Title: Mus musculus Magee1 (Melanoma-associated antigen E1)

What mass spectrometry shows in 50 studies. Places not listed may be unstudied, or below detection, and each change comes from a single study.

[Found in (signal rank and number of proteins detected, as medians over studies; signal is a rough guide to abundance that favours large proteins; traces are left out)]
• hippocampus: rank 3200 of 7300 (6 studies, 380 to 4100)
• hippocampal neurons: rank 3200 of 7300 (2 studies, 2600 to 3700)
• dorsal root ganglion: rank 3700 of 8800 (2 studies, 2500 to 4900)
• cerebellum: rank 3200 of 6000 (3 studies, 2600 to 4500)
• cerebral cortex: rank 3400 of 7000 (5 studies, 2600 to 4900)
• pancreatic islets: rank 3900 of 8500 (2 studies, 2100 to 5700)
• striatum: rank 3600 of 7000 (2 studies, 3500 to 3800)
• muscle stem cells: rank 3700 of 6900 (1 study)
• midbrain: rank 3200 of 5100 (1 study)
• brain: rank 3900 of 6900 (10 studies, middle half 2400 to 4900)
• liver: rank 3800 of 6100 (2 studies, 3300 to 4200)
• cortical neurons: rank 4100 of 6900 (3 studies, 560 to 5100)
• embryonic fibroblasts: rank 4100 of 6900 (4 studies, 1300 to 4300)
• testis: rank 3600 of 5200 (1 study)
• primary neurons: rank 5000 of 9200 (1 study)
• neuroblastoma tumor: rank 5000 of 8200 (2 studies, 4400 to 5500)
• hypothalamus: rank 4700 of 7100 (3 studies, 4000 to 4800)
• thalamus: rank 5600 of 8800 (1 study)

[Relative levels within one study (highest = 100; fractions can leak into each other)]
• dorsal root ganglion 100, dorsal spinal cord 20

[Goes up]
• Compound 27 Elovl1 inhibitor (5 days) vs vehicle — cytoplasmic fraction of bone marrow cells from INR leukemic mice co-cultured with bone marrow endothelial cells — 2× (n=3)
• cold (5 °C) vs thermoneutral (30 °C), 3 weeks — subcutaneous white adipose tissue of male C57BL/6J mice — 2.4× (n=5)

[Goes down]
• 4 weeks vs 1 week of age — brain of C57BL/6J mice — 2.1× (n=9)
• CYLD-deficient vs wild-type, day 3 of reprogramming — mouse embryonic fibroblasts and early iPSC colonies during reprogramming with Yamanaka factors — 1.6× (n=3)
• CYLD-deficient vs wild-type, day 4 of reprogramming — mouse embryonic fibroblasts and early iPSC colonies during reprogramming with Yamanaka factors — quantified only in WT day 4 (n=3)
• day 3 vs day 0 of reprogramming, wild-type — mouse embryonic fibroblasts and early iPSC colonies during reprogramming with Yamanaka factors — 1.9× (n=3)

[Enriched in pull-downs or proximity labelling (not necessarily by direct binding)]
• Anxa1-Cre APEX2 pull-down vs Cre-negative control, Lrrk2 G2019S vehicle — streptavidin pull-downs of APEX2-biotinylated proteins from the substantia nigra pars compacta of adult mice with Anxa1-Cre-targeted dopamine neurons — quantified only in G2019S vehicle (n=3)

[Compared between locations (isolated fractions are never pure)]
• dorsal spinal cord vs dorsal root ganglia — Mus musculus — 4.7× lower (n=6)

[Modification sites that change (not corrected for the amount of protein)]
• S128 phosphorylation (Q6PCZ4): insulin stimulation vs no insulin, both untreated — 3T3-L1 adipocytes differentiated in culture from fibroblasts — quantified only in control insulin (n=4)